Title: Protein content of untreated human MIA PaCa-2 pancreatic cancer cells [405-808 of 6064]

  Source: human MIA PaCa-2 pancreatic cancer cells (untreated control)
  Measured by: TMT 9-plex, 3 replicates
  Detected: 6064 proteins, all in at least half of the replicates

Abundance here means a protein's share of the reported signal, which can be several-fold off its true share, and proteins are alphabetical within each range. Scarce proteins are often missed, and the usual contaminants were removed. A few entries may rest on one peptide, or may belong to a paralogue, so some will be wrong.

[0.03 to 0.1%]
ABCF1 [Q8NE71]; ABCF2 [Q9UG63]; ACAD9 [Q9H845]; ACOT9 [Q9Y305]; ACSL3 [O95573]; ACTA1 [P68133]; ACTR1A [P61163]; ACTR3 [P61158]; ADH5 [P11766]; ADSS2 [P30520]; AGPS [O00116]; AK2 [P54819]; AK4 [P27144]; ALDH18A1 [P54886]; ALDH9A1 [P49189]; ALYREF [Q86V81]; ANXA11 [P50995]; ANXA4 [P09525]; ANXA5 [P08758]; AP1G1 [O43747]; AP1M1 [Q9BXS5]; AP2A1 [O95782]; AP2A2 [O94973]; AP2B1 [P63010]; AP2M1 [Q96CW1].
AP3B1 [O00203]; AP3D1 [O14617]; APEH [P13798]; APEX1 [P27695]; API5 [Q9BZZ5]; APMAP [Q9HDC9]; AQR [O60306]; ARHGDIA [P52565]; ARPC2 [O15144]; ASMTL [O95671]; ASNS [P08243]; ATP5PD [O75947]; BAG2 [O95816]; BCAP31 [P51572]; BMS1 [Q14692]; BOP1 [Q14137]; BSG [P35613]; BZW2 [Q9Y6E2]; C1QBP [Q07021]; CALD1 [Q05682]; CAPN1 [P07384]; CAPZA1 [P52907]; CAPZB [P47756]; CARS1 [P49589]; CAVIN1 [Q6NZI2].
CBR1 [P16152]; CBX3 [Q13185]; CCAR1 [Q8IX12]; CCDC47 [Q96A33]; CD109 [Q6YHK3]; CD44 [P16070]; CDC42 [P60953]; CDC5L [Q99459]; CDC73 [Q6P1J9]; CDV3 [Q9UKY7]; CEBPZ [Q03701]; CHERP [Q8IWX8]; CHORDC1 [Q9UHD1]; CHP1 [Q99653]; CKAP4 [Q07065]; CLIP1 [P30622]; CLPX [O76031]; CNN2 [Q99439]; CNP [P09543]; COLGALT1 [Q8NBJ5]; COPG1 [Q9Y678]; COTL1 [Q14019]; CS [O75390]; CYFIP1 [Q7L576]; DARS2 [Q6PI48].
DBN1 [Q16643]; DCTN1 [Q14203]; DDOST [P39656]; DDX23 [Q9BUQ8]; DDX24 [Q9GZR7]; DDX27 [Q96GQ7]; DDX39B [Q13838]; DDX42 [Q86XP3]; DDX47 [Q9H0S4]; DDX54 [Q8TDD1]; DHX30 [Q7L2E3]; DKC1 [O60832]; DLD [P09622]; DLST [P36957]; DNAJA1 [P31689]; DNAJA2 [O60884]; DNAJB1 [P25685]; DNAJC13 [O75165]; DNAJC8 [O75937]; EBNA1BP2 [Q99848]; EDC4 [Q6P2E9]; EEF1D [P29692]; EHD1 [Q9H4M9]; EIF1AX [P47813]; EIF3D [O15371].
EIF3E [P60228]; EIF3G [O75821]; EIF3H [O15372]; EIF3I [Q13347]; EIF3J [O75822]; EIF3M [Q7L2H7]; EIF4A1 [P60842]; EIF4H [Q15056]; EML4 [Q9HC35]; EPHA2 [P29317]; EPS15 [P42566]; EPS15L1 [Q9UBC2]; ERC1 [Q8IUD2]; ERLIN1 [O75477]; ERP29 [P30040]; ESF1 [Q9H501]; ESYT1 [Q9BSJ8]; ESYT2 [A0FGR8]; ETFA [P13804]; ETFB [P38117]; FAM120A [Q9NZB2]; FARSA [Q9Y285]; FBL [P22087]; FEN1 [P39748]; FKBP3 [Q00688].
FKBP5 [Q13451]; FLII [Q13045]; FTSJ3 [Q8IY81]; FUBP3 [Q96I24]; FUS [P35637]; FXR1 [P51114]; G3BP1 [Q13283]; G6PD [P11413]; GBE1 [Q04446]; GFM1 [Q96RP9]; GFPT1 [Q06210]; GLOD4 [Q9HC38]; GLRX3 [O76003]; GLS [O94925]; GNE [Q9Y223]; GNL2 [Q13823]; GNL3 [Q9BVP2]; GOT1 [P17174]; GPD2 [P43304]; GRPEL1 [Q9HAV7]; GSTK1 [Q9Y2Q3]; GSTO1 [P78417]; H1-5 [P16401]; H2BC14 [Q99879]; HADH [Q16836].
HEATR3 [Q7Z4Q2]; HEXB [P07686]; HK1 [P19367]; HK2 [P52789]; HM13 [Q8TCT9]; HMGB1 [P09429]; HNRNPA0 [Q13151]; HNRNPAB [Q99729]; HNRNPF [P52597]; HNRNPH3 [P31942]; HNRNPUL1 [Q9BUJ2]; HP1BP3 [Q5SSJ5]; HPRT1 [P00492]; HSD17B12 [Q53GQ0]; HSD17B4 [P51659]; HSDL2 [Q6YN16]; HTATSF1 [O43719]; HUWE1 [Q7Z6Z7]; IARS2 [Q9NSE4]; IDH1 [O75874]; IDH2 [P48735]; IGF2BP2 [Q9Y6M1]; INF2 [Q27J81]; IPO4 [Q8TEX9]; ITGB4 [P16144].
ITPR3 [Q14573]; KHDRBS1 [Q07666]; KIF11 [P52732]; KRT19 [P08727]; LAP3 [P28838]; LASP1 [Q14847]; LMAN2 [Q12907]; LRRC47 [Q8N1G4]; LRRFIP1 [Q32MZ4]; LSS [P48449]; MAGOH [P61326]; MAPRE1 [Q15691]; MARS1 [P56192]; MAT2A [P31153]; MCMBP [Q9BTE3]; ME2 [P23368]; MLEC [Q14165]; MRE11 [P49959]; MSH6 [P52701]; MTA2 [O94776]; MTHFD1L [Q6UB35]; MTHFD2 [P13995]; MTREX [P42285]; MYL6 [P60660]; NACA [Q13765].
NAMPT [P43490]; NCEH1 [Q6PIU2]; NCKAP1 [Q9Y2A7]; NDUFS1 [P28331]; NIBAN2 [Q96TA1]; NLN [Q9BYT8]; NOC2L [Q9Y3T9]; NOC3L [Q8WTT2]; NOL6 [Q9H6R4]; NOMO1 [Q15155]; NRDC [O43847]; NT5E [P21589]; NUCB2 [P80303]; NUP107 [P57740]; NUP153 [P49790]; NUP155 [O75694]; NUP160 [Q12769]; NUP214 [P35658]; OAT [P04181]; PAFAH1B1 [P43034]; PBK [Q96KB5]; PCK2 [Q16822]; PDAP1 [Q13442]; PDHA1 [P08559]; PDHB [P11177].
PFKL [P17858]; PFKM [P08237]; PGAM5 [Q96HS1]; PHGDH [O43175]; PKM [P14618]; PKN2 [Q16513]; PLOD1 [Q02809]; PLS3 [P13797]; PMPCA [Q10713]; PNP [P00491]; PNPT1 [Q8TCS8]; POLR1A [O95602]; POR [P16435]; PPID [Q08752]; PPM1G [O15355]; PPME1 [Q9Y570]; PRDX5 [P30044]; PRMT5 [O14744]; PRPF19 [Q9UMS4]; PRPF3 [O43395]; PRPF40A [O75400]; PRPF6 [O94906]; PRRC2A [P48634]; PSAP [P07602]; PSAT1 [Q9Y617].
PSIP1 [O75475]; PSMA1 [P25786]; PSMA3 [P25788]; PSMA4 [P25789]; PSMA5 [P28066]; PSMA6 [P60900]; PSMA7 [O14818]; PSMB5 [P28074]; PSMC4 [P43686]; PSMD13 [Q9UNM6]; PSMD6 [Q15008]; PSME3 [P61289]; PSPC1 [Q8WXF1]; PTPN1 [P18031]; PUS7 [Q96PZ0]; PWP2 [Q15269]; RAB10 [P61026]; RAB14 [P61106]; RANBP1 [P43487]; RBM10 [P98175]; RBM12 [Q9NTZ6]; RBM14 [Q96PK6]; RBM39 [Q14498]; RBMX [P38159]; RCC1 [P18754].
RCN1 [Q15293]; RDX [P35241]; RECQL [P46063]; RIF1 [Q5UIP0]; RNF20 [Q5VTR2]; RNF213 [Q63HN8]; RPA1 [P27694]; RPL11 [P62913]; RPL12 [P30050]; RPL13 [P26373]; RPL15 [P61313]; RPL18 [Q07020]; RPL18A [Q02543]; RPL19 [P84098]; RPL21 [P46778]; RPL23 [P62829]; RPL24 [P83731]; RPL28 [P46779]; RPL34 [P49207]; RPL35A [P18077]; RPL9 [P32969]; RPN2 [P04844]; RPS12 [P25398]; RPS14 [P62263]; RPS17 [P08708].
RPS18 [P62269]; RPS23 [P62266]; RPS5 [P46782]; RPS6 [P62753]; RPS7 [P62081]; RRM2 [P31350]; RRP1 [P56182]; RRP12 [Q5JTH9]; RRP1B [Q14684]; RSU1 [Q15404]; S100A10 [P60903]; S100A4 [P26447]; S100A6 [P06703]; SAMM50 [Q9Y512]; SARS1 [P49591]; SART1 [O43290]; SART3 [Q15020]; SBDS [Q9Y3A5]; SCFD1 [Q8WVM8]; SCP2 [P22307]; SDHA [P31040]; SEC23A [Q15436]; SEC63 [Q9UGP8]; SEPTIN2 [Q15019]; SEPTIN7 [Q16181].
SERPINB6 [P35237]; SERPINB9 [P50453]; SKP1 [P63208]; SLC25A13 [Q9UJS0]; SLC25A3 [Q00325]; SLC25A5 [P05141]; SMARCA1 [P28370]; SMARCA5 [O60264]; SNRNP70 [P08621]; SNRPD2 [P62316]; SOD1 [P00441]; sp_CATD_HUMAN_; sp_GELS_HUMAN_; sp_GSTP1_HUMAN_; sp_NQO1_HUMAN_; sp_PPIA_HUMAN_; sp_SYH_HUMAN_; sp_TRYP_PIG_; SRP54 [P61011]; SRP68 [Q9UHB9]; SRP9 [P49458]; SRPRB [Q9Y5M8]; SSRP1 [Q08945]; STAT1 [P42224]; STOML2 [Q9UJZ1].
STT3A [P46977]; SUB1 [P53999]; SUCLA2 [Q9P2R7]; SUGP2 [Q8IX01]; SUGT1 [Q9Y2Z0]; SUPT6H [Q7KZ85]; SYAP1 [Q96A49]; SYMPK [Q92797]; TARS1 [P26639]; TBC1D2 [Q9BYX2]; TBCD [Q9BTW9]; TCERG1 [O14776]; THOC2 [Q8NI27]; TIMM44 [O43615]; TMPO [P42166]; TMSB4X [P62328]; TNPO1 [Q92973]; TP53 [P04637]; TP53BP1 [Q12888]; TPX2 [Q9ULW0]; TRA2B [P62995]; TSN [Q15631]; TUBB [P07437]; TXNDC5 [Q8NBS9]; TXNRD1 [Q16881].
U2AF2 [P26368]; U2SURP [O15042]; UBA2 [Q9UBT2]; UBA6 [A0AVT1]; UBAP2L [Q14157]; UBTF [P17480]; UFD1 [Q92890]; UFL1 [O94874]; UGGT1 [Q9NYU2]; UGP2 [Q16851]; UMPS [P11172]; UQCRC1 [P31930]; UQCRC2 [P22695]; USO1 [O60763]; USP10 [Q14694]; USP5 [P45974]; USP7 [Q93009]; UTP14A [Q9BVJ6]; UTP6 [Q9NYH9]; VAPA [Q9P0L0]; VDAC3 [Q9Y277]; WDHD1 [O75717]; WNK1 [Q9H4A3]; XPO7 [Q9UIA9]; YBX1 [P67809].
YLPM1 [P49750]; YWHAG [P61981]; ZFR [Q96KR1]; ZNF638 [Q14966].